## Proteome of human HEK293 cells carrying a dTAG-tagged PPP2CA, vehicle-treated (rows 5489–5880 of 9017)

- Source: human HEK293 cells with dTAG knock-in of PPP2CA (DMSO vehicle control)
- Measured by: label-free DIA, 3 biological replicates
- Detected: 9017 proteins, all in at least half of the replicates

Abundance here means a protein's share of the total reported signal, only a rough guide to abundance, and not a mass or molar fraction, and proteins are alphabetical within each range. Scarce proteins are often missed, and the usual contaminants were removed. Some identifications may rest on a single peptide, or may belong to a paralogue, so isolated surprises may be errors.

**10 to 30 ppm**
- C4A/C4B – Complement C4-A [P0C0L4]
- CUEDC2 – CUE domain-containing protein 2 [Q9H467]
- HMGCL – Hydroxymethylglutaryl-CoA lyase, mitochondrial [P35914]
- MIDEAS – Mitotic deacetylase-associated SANT domain protein [Q6PJG2]
- PCGF6 – Polycomb group RING finger protein 6 [Q9BYE7]
- PPFIBP1/PPFIBP2 – Liprin-beta-1 [Q86W92]
- SEC22A – Vesicle-trafficking protein SEC22a [Q96IW7]
- SEPTIN5 – Septin-5 [Q99719]
- SIX4 – Homeobox protein SIX4 [Q9UIU6]
- SNX7 – Sorting nexin-7 [Q9UNH6]
- ZFP36L2 – mRNA decay activator protein ZFP36L2 [P47974]

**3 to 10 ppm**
- AAK1 – AP2-associated protein kinase 1 [Q2M2I8]
- ABITRAM – Protein Abitram [Q9NX38]
- ABRAXAS1 – BRCA1-A complex subunit Abraxas 1 [Q6UWZ7]
- ACP6 – Lysophosphatidic acid phosphatase type 6 [Q9NPH0]
- ACTR5 – Actin-related protein 5 [Q9H9F9]
- AGAP1/AGAP3 – Arf-GAP with GTPase, ANK repeat and PH domain-containing protein 1 [Q9UPQ3]
- ANKRD10 – Ankyrin repeat domain-containing protein 10 [Q9NXR5]
- ANKRD46 – Ankyrin repeat domain-containing protein 46 [Q86W74]
- ANKRD50 – Ankyrin repeat domain-containing protein 50 [Q9ULJ7]
- ANO10 – Anoctamin-10 [Q9NW15]
- ANO6 – Anoctamin-6 [Q4KMQ2]
- APBB1 – Amyloid beta precursor protein binding family B member 1 [O00213]
- APTX – Aprataxin [Q7Z2E3]
- ARFGEF2 – Brefeldin A-inhibited guanine nucleotide-exchange protein 2 [Q9Y6D5]
- ARID3A/ARID3B – AT-rich interactive domain-containing protein 3A [Q99856]
- ARID4B – AT-rich interactive domain-containing protein 4B [Q4LE39]
- ASPM – Abnormal spindle-like microcephaly-associated protein [Q8IZT6]
- ATE1 – Arginyl-tRNA--protein transferase 1 [O95260]
- ATF3 – Cyclic AMP-dependent transcription factor ATF-3 [P18847]
- ATG12 – Ubiquitin-like protein ATG12 [O94817]
- ATP11A/ATP11B/ATP11C – Phospholipid-transporting ATPase IH [P98196]
- ATP11C – Phospholipid-transporting ATPase IG [Q8NB49]
- B4GALT1 – Beta-1,4-galactosyltransferase 1 [P15291]
- BCAM – Basal cell adhesion molecule [P50895]
- BCL2L11 – Bcl-2-like protein 11 [O43521]
- BCL2L12 – Bcl-2-like protein 12 [Q9HB09]
- BCORL1 – BCL-6 corepressor-like protein 1 [Q5H9F3]
- BCR – Breakpoint cluster region protein [P11274]
- BET1L – BET1-like protein [Q9NYM9]
- BIRC2 – Baculoviral IAP repeat-containing protein 2 [Q13490]
- BMP2K – BMP-2-inducible protein kinase [Q9NSY1]
- BORCS7 – BLOC-1-related complex subunit 7 [Q96B45]
- BRMS1L – Breast cancer metastasis-suppressor 1-like protein [Q5PSV4]
- BTBD1/BTBD2 – BTB/POZ domain-containing protein 1 [Q9H0C5]
- C14orf119 – Uncharacterized protein C14orf119 [Q9NWQ9]
- C15orf39 – Uncharacterized protein C15orf39 [Q6ZRI6]
- C1orf50 – Uncharacterized protein C1orf50 [Q9BV19]
- C2CD3 – C2 domain-containing protein 3 [Q4AC94]
- C5orf51
- C8orf82 – UPF0598 protein C8orf82 [Q6P1X6]
- CACHD1 – VWFA and cache domain-containing protein 1 [Q5VU97]
- CAMKMT – Calmodulin-lysine N-methyltransferase [Q7Z624]
- CAMLG – Guided entry of tail-anchored proteins factor CAMLG [P49069]
- CAMSAP2 – Calmodulin-regulated spectrin-associated protein 2 [Q08AD1]
- CAP2 – Adenylyl cyclase-associated protein 2 [P40123]
- CCDC174 – Coiled-coil domain-containing protein 174 [Q6PII3]
- CCNY – Cyclin-Y [Q8ND76]
- CCP110 – Centriolar coiled-coil protein of 110 kDa [O43303]
- CD151 – CD151 antigen [P48509]
- CDCA2 – Cell division cycle-associated protein 2 [Q69YH5]
- CDK13 – Cyclin-dependent kinase 13 [Q14004]
- CENPJ
- CENPQ – Centromere protein Q [Q7L2Z9]
- CHCHD10 – Coiled-coil-helix-coiled-coil-helix domain-containing protein 10, mitochondrial [Q8WYQ3]
- CHMP6 – Charged multivesicular body protein 6 [Q96FZ7]
- CHTF8 – Chromosome transmission fidelity protein 8 homolog [P0CG13]
- CINP – Cyclin-dependent kinase 2-interacting protein [Q9BW66]
- CLEC3B – Tetranectin [P05452]
- CLK1/CLK4 – Dual specificity protein kinase CLK1 [P49759]
- CLK3 – Dual specificity protein kinase CLK3 [P49761]
- CLN5 – Bis(monoacylglycero)phosphate synthase CLN5 [O75503]
- CMC1 – COX assembly mitochondrial protein homolog [Q7Z7K0]
- CPPED1 – Serine/threonine-protein phosphatase CPPED1 [Q9BRF8]
- CREB5 – Cyclic AMP-responsive element-binding protein 5 [Q02930]
- CRTC1 – CREB-regulated transcription coactivator 1 [Q6UUV9]
- CRYGD – Gamma-crystallin D [P07320]
- CTU2 – Cytoplasmic tRNA 2-thiolation protein 2 [Q2VPK5]
- CUL7 – Cullin-7 [Q14999]
- CXXC1 – CXXC-type zinc finger protein 1 [Q9P0U4]
- CYP4X1 – Cytochrome P450 4X1 [Q8N118]
- CYREN – Cell cycle regulator of non-homologous end joining [Q9BWK5]
- DAB2 – Disabled homolog 2 [P98082]
- DACH1 – Dachshund homolog 1 [Q9UI36]
- DCP1B – mRNA-decapping enzyme 1B [Q8IZD4]
- DERL2 – Derlin-2 [Q9GZP9]
- DHODH – Dihydroorotate dehydrogenase (quinone), mitochondrial [Q02127]
- DHRS2 – Dehydrogenase/reductase SDR family member 2, mitochondrial [Q13268]
- DHTKD1 – 2-oxoadipate dehydrogenase complex component E1 [Q96HY7]
- DHX34 – Probable ATP-dependent RNA helicase DHX34 [Q14147]
- DMD – Dystrophin [P11532]
- DNAAF2 – Protein kintoun [Q9NVR5]
- DNAL1 – Dynein axonemal light chain 1 [Q4LDG9]
- DOCK9 – Dedicator of cytokinesis protein 9 [Q9BZ29]
- DPAGT1 – UDP-N-acetylglucosamine--dolichyl-phosphate N-acetylglucosaminephosphotransferase [Q9H3H5]
- DPH6 – Diphthine--ammonia ligase [Q7L8W6]
- DSC2 – Desmocollin-2 [Q02487]
- DTNA/DTNB – Dystrobrevin alpha [Q9Y4J8]
- DTX3L – E3 ubiquitin-protein ligase DTX3L [Q8TDB6]
- DXO – Decapping and exoribonuclease protein [O77932]
- DYM – Dymeclin [Q7RTS9]
- DYNC2LI1 – Cytoplasmic dynein 2 light intermediate chain 1 [Q8TCX1]
- EEF1AKMT1 – EEF1A lysine methyltransferase 1 [Q8WVE0]
- EEF1AKMT2 – EEF1A lysine methyltransferase 2 [Q5JPI9]
- EEPD1 – Endonuclease/exonuclease/phosphatase family domain-containing protein 1 [Q7L9B9]
- ELOVL1 – Very long chain fatty acid elongase 1 [Q9BW60]
- ELOVL4 – Very long chain fatty acid elongase 4 [Q9GZR5]
- EML3 – Echinoderm microtubule-associated protein-like 3 [Q32P44]
- ENGASE – Cytosolic endo-beta-N-acetylglucosaminidase [Q8NFI3]
- EOGT – EGF domain-specific O-linked N-acetylglucosamine transferase [Q5NDL2]
- EPHA5/EPHA7 – Ephrin type-A receptor 5 [P54756]
- EPHB4 – Ephrin type-B receptor 4 [P54760]
- ERBIN – Erbin [Q96RT1]
- ERO1B – ERO1-like protein beta [Q86YB8]
- FAM114A1 – Protein NOXP20 [Q8IWE2]
- FAM120C – Constitutive coactivator of PPAR-gamma-like protein 2 [Q9NX05]
- FAM177A1 – Protein FAM177A1 [Q8N128]
- FAM193A – Protein FAM193A [P78312]
- FAM20B – Glycosaminoglycan xylosylkinase [O75063]
- FAM83D – Protein FAM83D [Q9H4H8]
- FASTKD3 – FAST kinase domain-containing protein 3, mitochondrial [Q14CZ7]
- FBXO11 – F-box only protein 11 [Q86XK2]
- FBXO9 – F-box only protein 9 [Q9UK97]
- FBXW2 – F-box/WD repeat-containing protein 2 [Q9UKT8]
- FIG4 – Polyphosphoinositide phosphatase [Q92562]
- FIZ1 – Flt3-interacting zinc finger protein 1 [Q96SL8]
- FKBP14 – Peptidyl-prolyl cis-trans isomerase FKBP14 [Q9NWM8]
- FKRP – Ribitol 5-phosphate transferase FKRP [Q9H9S5]
- FMNL3 – Formin-like protein 3 [Q8IVF7]
- GALNT3 – Polypeptide N-acetylgalactosaminyltransferase 3 [Q14435]
- GDPGP1 – GDP-D-glucose phosphorylase 1 [Q6ZNW5]
- GFPT2 – Glutamine--fructose-6-phosphate aminotransferase [isomerizing] 2 [O94808]
- GIGYF1 – GRB10-interacting GYF protein 1 [O75420]
- GLTP – Glycolipid transfer protein [Q9NZD2]
- GNG4 – Guanine nucleotide-binding protein G(I)/G(S)/G(O) subunit gamma-4 [P50150]
- GNG5 – Guanine nucleotide-binding protein G(I)/G(S)/G(O) subunit gamma-5 [P63218]
- GOLGA4 – Golgin subfamily A member 4 [Q13439]
- GOLGA5 – Golgin subfamily A member 5 [Q8TBA6]
- GPM6B – Neuronal membrane glycoprotein M6-b [Q13491]
- GPR107 – Protein GPR107 [Q5VW38]
- GPR180 – Integral membrane protein GPR180 [Q86V85]
- GPT2 – Alanine aminotransferase 2 [Q8TD30]
- GTPBP2 – GTP-binding protein 2 [Q9BX10]
- GTPBP8 – GTP-binding protein 8 [Q8N3Z3]
- H1-6 – Histone H1t [P22492]
- HOXD13 – Homeobox protein Hox-D13 [P35453]
- HPS6 – BLOC-2 complex member HPS6 [Q86YV9]
- HSP90AA4P – Putative heat shock protein HSP 90-alpha A4 [Q58FG1]
- IBTK – Inhibitor of Bruton tyrosine kinase [Q9P2D0]
- IFRD1 – Interferon-related developmental regulator 1 [O00458]
- IFT57 – Intraflagellar transport protein 57 homolog [Q9NWB7]
- ILRUN – Protein ILRUN [Q9H6K1]
- ING3 – Inhibitor of growth protein 3 [Q9NXR8]
- INPP5F – Phosphatidylinositide phosphatase SAC2 [Q9Y2H2]
- INSR – Insulin receptor [P06213]
- IP6K1 – Inositol hexakisphosphate kinase 1 [Q92551]
- ITFG2 – KICSTOR complex protein ITFG2 [Q969R8]
- ITSN2 – Intersectin-2 [Q9NZM3]
- JAK1 – Tyrosine-protein kinase JAK1 [P23458]
- KANSL3 – KAT8 regulatory NSL complex subunit 3 [Q9P2N6]
- KAT6B/KAT7/KAT8 – Histone acetyltransferase KAT6B [Q8WYB5]
- KDM8 – Bifunctional peptidase and arginyl-hydroxylase JMJD5 [Q8N371]
- KHDC4 – KH homology domain-containing protein 4 [Q7Z7F0]
- KIAA1671 – Uncharacterized protein KIAA1671 [Q9BY89]
- KIF1B – Kinesin-like protein KIF1B [O60333]
- KIF3B/KIF3C – Kinesin-like protein KIF3B [O15066]
- KLHL22 – Kelch-like protein 22 [Q53GT1]
- KLHL42 – Kelch-like protein 42 [Q9P2K6]
- KNSTRN – Small kinetochore-associated protein [Q9Y448]
- L3MBTL2/MBTD1 – Lethal(3)malignant brain tumor-like protein 2 [Q969R5]
- LBH – Protein LBH [Q53QV2]
- LONP2 – Lon protease homolog 2, peroxisomal [Q86WA8]
- LSM11 – U7 snRNA-associated Sm-like protein LSm11 [P83369]
- MAGI3 – Membrane-associated guanylate kinase, WW and PDZ domain-containing protein 3 [Q5TCQ9]
- MAN2C1 – Alpha-mannosidase 2C1 [Q9NTJ4]
- MAP3K2 – Mitogen-activated protein kinase kinase kinase 2 [Q9Y2U5]
- MAPKAPK3 – MAP kinase-activated protein kinase 3 [Q16644]
- MAPT – Microtubule-associated protein tau [P10636]
- MARK3 – MAP/microtubule affinity-regulating kinase 3 [P27448]
- MASTL – Serine/threonine-protein kinase greatwall [Q96GX5]
- MED21 – Mediator of RNA polymerase II transcription subunit 21 [Q13503]
- MED22 – Mediator of RNA polymerase II transcription subunit 22 [Q15528]
- MED25 – Mediator of RNA polymerase II transcription subunit 25 [Q71SY5]
- MFSD1 – Lysosomal dipeptide transporter MFSD1 [Q9H3U5]
- MGAT1 – Alpha-1,3-mannosyl-glycoprotein 2-beta-N-acetylglucosaminyltransferase [P26572]
- MIB1 – E3 ubiquitin-protein ligase MIB1 [Q86YT6]
- MICAL1 – [F-actin]-monooxygenase MICAL1 [Q8TDZ2]
- MIS18BP1 – Mis18-binding protein 1 [Q6P0N0]
- MKNK1 – MAP kinase-interacting serine/threonine-protein kinase 1 [Q9BUB5]
- MLLT11 – Protein AF1q [Q13015]
- MRC2 – C-type mannose receptor 2 [Q9UBG0]
- MRGBP – MRG/MORF4L-binding protein [Q9NV56]
- MRPL30 – Large ribosomal subunit protein uL30m [Q8TCC3]
- MRTFB – Myocardin-related transcription factor B [Q9ULH7]
- MSANTD2 – Myb/SANT-like DNA-binding domain-containing protein 2 [Q6P1R3]
- MSL2 – E3 ubiquitin-protein ligase MSL2 [Q9HCI7]
- MTERF4 – Transcription termination factor 4, mitochondrial [Q7Z6M4]
- MTG1 – Mitochondrial ribosome-associated GTPase 1 [Q9BT17]
- MTHFR – Methylenetetrahydrofolate reductase (NADPH) [P42898]
- MTUS1 – Microtubule-associated tumor suppressor 1 [Q9ULD2]
- MTX3 – Metaxin-3 [Q5HYI7]
- N6AMT1
- NCBP2AS2 – Protein NCBP2AS2 [Q69YL0]
- NCOA2 – Nuclear receptor coactivator 2 [Q15596]
- NCOA6 – Nuclear receptor coactivator 6 [Q14686]
- NDE1/NDEL1 – Nuclear distribution protein nudE homolog 1 [Q9NXR1]
- NDUFAF1 – Complex I intermediate-associated protein 30, mitochondrial [Q9Y375]
- NEDD4L – E3 ubiquitin-protein ligase NEDD4-like [Q96PU5]
- NEK3 – Serine/threonine-protein kinase Nek3 [P51956]
- NEPRO – Nucleolus and neural progenitor protein [Q6NW34]
- NEURL4 – Neuralized-like protein 4 [Q96JN8]
- NFIB – Nuclear factor 1 B-type [O00712]
- NGRN – Neugrin [Q9NPE2]
- NKAPD1 – Uncharacterized protein NKAPD1 [Q6ZUT1]
- NKTR – NK-tumor recognition protein [P30414]
- NKX2-5 – Homeobox protein Nkx-2.5 [P52952]
- NME6 – Nucleoside diphosphate kinase 6 [O75414]
- NMT2 – Glycylpeptide N-tetradecanoyltransferase 2 [O60551]
- NPAT – Protein NPAT [Q14207]
- NPC1 – NPC intracellular cholesterol transporter 1 [O15118]
- NR2C2AP – Nuclear receptor 2C2-associated protein [Q86WQ0]
- NR3C1 – Glucocorticoid receptor [P04150]
- NTHL1 – Endonuclease III-like protein 1 [P78549]
- NUCKS1 – Nuclear ubiquitous casein and cyclin-dependent kinase substrate 1 [Q9H1E3]
- NUDT18 – 8-oxo-dGDP phosphatase NUDT18 [Q6ZVK8]
- NUS1 – Dehydrodolichyl diphosphate synthase complex subunit NUS1 [Q96E22]
- OBI1 – ORC ubiquitin ligase 1 [Q5W0B1]
- OTUD3 – OTU domain-containing protein 3 [Q5T2D3]
- OXNAD1 – Oxidoreductase NAD-binding domain-containing protein 1 [Q96HP4]
- PAN3 – PAN2-PAN3 deadenylation complex subunit PAN3 [Q58A45]
- PCBD2 – Pterin-4-alpha-carbinolamine dehydratase 2 [Q9H0N5]
- PCIF1 – mRNA (2'-O-methyladenosine-N(6)-)-methyltransferase [Q9H4Z3]
- PCYOX1L – Prenylcysteine oxidase 1-like [Q8NBM8]
- PCYT2 – Ethanolamine-phosphate cytidylyltransferase [Q99447]
- PDP1 – [Pyruvate dehydrogenase [acetyl-transferring]]-phosphatase 1, mitochondrial [Q9P0J1]
- PFKFB3 – 6-phosphofructo-2-kinase/fructose-2,6-bisphosphatase 3 [Q16875]
- PHETA1 – Sesquipedalian-1 [Q8N4B1]
- PHF21A – PHD finger protein 21A [Q96BD5]
- PIBF1 – Progesterone-induced-blocking factor 1 [Q8WXW3]
- PIEZO1 – Piezo-type mechanosensitive ion channel component 1 [Q92508]
- PIK3CA – Phosphatidylinositol 4,5-bisphosphate 3-kinase catalytic subunit alpha isoform [P42336]
- PIK3R1/PIK3R2 – Phosphatidylinositol 3-kinase regulatory subunit alpha [P27986]
- PITPNC1 – Cytoplasmic phosphatidylinositol transfer protein 1 [Q9UKF7]
- PITPNM1 – Membrane-associated phosphatidylinositol transfer protein 1 [O00562]
- PKD1 – Polycystin-1 [P98161]
- PKNOX1 – Homeobox protein PKNOX1 [P55347]
- PKP4 – Plakophilin-4 [Q99569]
- PLEKHM2 – Pleckstrin homology domain-containing family M member 2 [Q8IWE5]
- POM121C – Nuclear envelope pore membrane protein POM 121C [A8CG34]
- PPP1R21 – Protein phosphatase 1 regulatory subunit 21 [Q6ZMI0]
- PRDM10 – PR domain zinc finger protein 10 [Q9NQV6]
- PRELID1 – PRELI domain-containing protein 1, mitochondrial [Q9Y255]
- PRMT9 – Protein arginine N-methyltransferase 9 [Q6P2P2]
- PRUNE2 – Protein prune homolog 2 [Q8WUY3]
- PTCD2 – Pentatricopeptide repeat-containing protein 2, mitochondrial [Q8WV60]
- PTEN – Phosphatidylinositol 3,4,5-trisphosphate 3-phosphatase and dual-specificity protein phosphatase PTEN [P60484]
- PTPRG – Receptor-type tyrosine-protein phosphatase gamma [P23470]
- PUDP – Pseudouridine-5'-phosphatase [Q08623]
- PXMP2 – Peroxisomal membrane protein 2 [Q9NR77]
- PXN – Paxillin [P49023]
- RAB11FIP5 – Rab11 family-interacting protein 5 [Q9BXF6]
- RAB28 – Ras-related protein Rab-28 [P51157]
- RAB31 – Ras-related protein Rab-31 [Q13636]
- RAI1 – Retinoic acid-induced protein 1 [Q7Z5J4]
- RAP2C – Ras-related protein Rap-2c [Q9Y3L5]
- RASA2 – Ras GTPase-activating protein 2 [Q15283]
- RASAL2 – Ras GTPase-activating protein nGAP [Q9UJF2]
- RBM4B – RNA-binding protein 4B [Q9BQ04]
- RBMX2 – RNA-binding motif protein, X-linked 2 [Q9Y388]
- RCAN1 – Calcipressin-1 [P53805]
- RERE – Arginine-glutamic acid dipeptide repeats protein [Q9P2R6]
- RETSAT – All-trans-retinol 13,14-reductase [Q6NUM9]
- RFTN1 – Raftlin [Q14699]
- RINT1 – RAD50-interacting protein 1 [Q6NUQ1]
- RIOK2 – Serine/threonine-protein kinase RIO2 [Q9BVS4]
- RNF14 – E3 ubiquitin-protein ligase RNF14 [Q9UBS8]
- ROBO1 – Roundabout homolog 1 [Q9Y6N7]
- ROGDI – Protein rogdi homolog [Q9GZN7]
- RRN3 – RNA polymerase I-specific transcription initiation factor RRN3 [Q9NYV6]
- RUFY2 – RUN and FYVE domain-containing protein 2 [Q8WXA3]
- S100A4 – Protein S100-A4 [P26447]
- SAPCD2 – Suppressor APC domain-containing protein 2 [Q86UD0]
- SAV1 – Protein salvador homolog 1 [Q9H4B6]
- SCAP – Sterol regulatory element-binding protein cleavage-activating protein [Q12770]
- SCAPER – S phase cyclin A-associated protein in the endoplasmic reticulum [Q9BY12]
- SCFD2 – Sec1 family domain-containing protein 2 [Q8WU76]
- SCNM1 – Sodium channel modifier 1 [Q9BWG6]
- SDC1 – Syndecan-1 [P18827]
- SDHAF2 – Succinate dehydrogenase assembly factor 2, mitochondrial [Q9NX18]
- SEC14L2 – SEC14-like protein 2 [O76054]
- SELENOH – Selenoprotein H [Q8IZQ5]
- SELENOM – Selenoprotein M [Q8WWX9]
- SENP6 – Sentrin-specific protease 6 [Q9GZR1]
- SETX – Probable helicase senataxin [Q7Z333]
- SFMBT1 – Scm-like with four MBT domains protein 1 [Q9UHJ3]
- SGF29 – SAGA-associated factor 29 [Q96ES7]
- SH2D4A – SH2 domain-containing protein 4A [Q9H788]
- SH3PXD2B – SH3 and PX domain-containing protein 2B [A1X283]
- SIRT5 – NAD-dependent protein deacylase sirtuin-5, mitochondrial [Q9NXA8]
- SKA1 – SKA complex subunit 1 [Q96BD8]
- SLC11A2 – Natural resistance-associated macrophage protein 2 [P49281]
- SLC12A9 – Solute carrier family 12 member 9 [Q9BXP2]
- SLC17A5 – Sialin [Q9NRA2]
- SLC25A16 – Solute carrier family 25 member 16 [P16260]
- SLC30A5 – Proton-coupled zinc antiporter SLC30A5 [Q8TAD4]
- SLC30A9 – Proton-coupled zinc antiporter SLC30A9, mitochondrial [Q6PML9]
- SLC39A11 – Zinc transporter ZIP11 [Q8N1S5]
- SLC4A7 – Sodium bicarbonate cotransporter 3 [Q9Y6M7]
- SLC9A3R2
- SLU7 – Pre-mRNA-splicing factor SLU7 [O95391]
- SMAD5 – Mothers against decapentaplegic homolog 5 [Q99717]
- SMG7 – Nonsense-mediated mRNA decay factor SMG7 [Q92540]
- SMIM4
- SPECC1 – Cytospin-B [Q5M775]
- SPINDOC – Spindlin interactor and repressor of chromatin-binding protein [Q9BUA3]
- SSBP3 – Single-stranded DNA-binding protein 3 [Q9BWW4]
- SSH3 – Protein phosphatase Slingshot homolog 3 [Q8TE77]
- STIM2 – Stromal interaction molecule 2 [Q9P246]
- STK11IP – Serine/threonine-protein kinase 11-interacting protein [Q8N1F8]
- STX10 – Syntaxin-10 [O60499]
- STXBP5 – Syntaxin-binding protein 5 [Q5T5C0]
- SUOX – Sulfite oxidase, mitochondrial [P51687]
- SV2A – Synaptic vesicle glycoprotein 2A [Q7L0J3]
- SYNE1 – Nesprin-1 [Q8NF91]
- SYNJ1 – Synaptojanin-1 [O43426]
- SYNJ2 – Synaptojanin-2 [O15056]
- TACC2 – Transforming acidic coiled-coil-containing protein 2 [O95359]
- TANC2 – Protein TANC2 [Q9HCD6]
- TBC1D10A – TBC1 domain family member 10A [Q9BXI6]
- TEAD1/TEAD4 – Transcriptional enhancer factor TEF-1 [P28347]
- TEDC1 – Tubulin epsilon and delta complex protein 1 [Q86SX3]
- TEFM – Transcription elongation factor, mitochondrial [Q96QE5]
- TGM2 – Protein-glutamine gamma-glutamyltransferase 2 [P21980]
- THUMPD2 – U6 snRNA (guanine-N(2))-methyltransferase THUMPD2 [Q9BTF0]
- TM2D3 – TM2 domain-containing protein 3 [Q9BRN9]
- TMEM106B – Transmembrane protein 106B [Q9NUM4]
- TMEM167B – Protein kish-B [Q9NRX6]
- TMEM179B – Transmembrane protein 179B [Q7Z7N9]
- TMEM19 – Transmembrane protein 19 [Q96HH6]
- TMEM63B – Mechanosensitive cation channel TMEM63B [Q5T3F8]
- TMEM69 – Transmembrane protein 69 [Q5SWH9]
- TMEM87B – Transmembrane protein 87B [Q96K49]
- TMLHE – Trimethyllysine dioxygenase, mitochondrial [Q9NVH6]
- TOP3A/TOP3B – DNA topoisomerase 3-alpha [Q13472]
- TRAPPC2/TRAPPC2B – Trafficking protein particle complex subunit 2 [P0DI81]
- TRAPPC8 – Trafficking protein particle complex subunit 8 [Q9Y2L5]
- TRIM23 – E3 ubiquitin-protein ligase TRIM23 [P36406]
- TRIM32 – E3 ubiquitin-protein ligase TRIM32 [Q13049]
- TRIM56 – E3 ubiquitin-protein ligase TRIM56 [Q9BRZ2]
- TRIO – Triple functional domain protein [O75962]
- TRMT10A – tRNA methyltransferase 10 homolog A [Q8TBZ6]
- TRMT2B – tRNA (uracil-5-)-methyltransferase homolog B [Q96GJ1]
- TRMU – Mitochondrial tRNA-specific 2-thiouridylase 1 [O75648]
- TSEN54 – tRNA-splicing endonuclease subunit Sen54 [Q7Z6J9]
- TTC13 – Tetratricopeptide repeat protein 13 [Q8NBP0]
- TTC21A – Tetratricopeptide repeat protein 21A [Q8NDW8]
- TTC26
- TTC39C – Tetratricopeptide repeat protein 39C [Q8N584]
- TTC7B – Tetratricopeptide repeat protein 7B [Q86TV6]
- TUBE1 – Tubulin epsilon chain [Q9UJT0]
- UACA – Uveal autoantigen with coiled-coil domains and ankyrin repeats [Q9BZF9]
- UBE2J2 – Ubiquitin-conjugating enzyme E2 J2 [Q8N2K1]
- UGGT2 – UDP-glucose:glycoprotein glucosyltransferase 2 [Q9NYU1]
- UHRF2 – E3 ubiquitin-protein ligase UHRF2 [Q96PU4]
- UROS
- USP33 – Ubiquitin carboxyl-terminal hydrolase 33 [Q8TEY7]
- UTP3 – Something about silencing protein 10 [Q9NQZ2]
- VARS2 – Valine--tRNA ligase, mitochondrial [Q5ST30]
- VGLL4 – Transcription cofactor vestigial-like protein 4 [Q14135]
- VPS37B – Vacuolar protein sorting-associated protein 37B [Q9H9H4]
- VRK2 – Serine/threonine-protein kinase VRK2 [Q86Y07]
- WBP4 – WW domain-binding protein 4 [O75554]
- WDFY3 – WD repeat and FYVE domain-containing protein 3 [Q8IZQ1]
- WDR7 – WD repeat-containing protein 7 [Q9Y4E6]
- WDTC1 – WD and tetratricopeptide repeats protein 1 [Q8N5D0]
- WWOX – WW domain-containing oxidoreductase [Q9NZC7]
- XRCC3 – DNA repair protein XRCC3 [O43542]
- XYLB – Xylulose kinase [O75191]
- ZBTB7A – Zinc finger and BTB domain-containing protein 7A [O95365]
- ZDHHC13 – Palmitoyltransferase ZDHHC13 [Q8IUH4]
- ZDHHC3 – Palmitoyltransferase ZDHHC3 [Q9NYG2]
- ZDHHC5 – Palmitoyltransferase ZDHHC5 [Q9C0B5]
- ZER1 – Protein zer-1 homolog [Q7Z7L7]
- ZFAND6 – AN1-type zinc finger protein 6 [Q6FIF0]
- ZFC3H1 – Zinc finger C3H1 domain-containing protein [O60293]
- ZFYVE19 – Abscission/NoCut checkpoint regulator [Q96K21]
- ZHX1 – Zinc fingers and homeoboxes protein 1 [Q9UKY1]
- ZHX2 – Zinc fingers and homeoboxes protein 2 [Q9Y6X8]
- ZNF384 – Zinc finger protein 384 [Q8TF68]
- ZNF48 – Zinc finger protein 48 [Q96MX3]
- ZNF644 – Zinc finger protein 644 [Q9H582]
- ZZZ3 – ZZ-type zinc finger-containing protein 3 [Q8IYH5]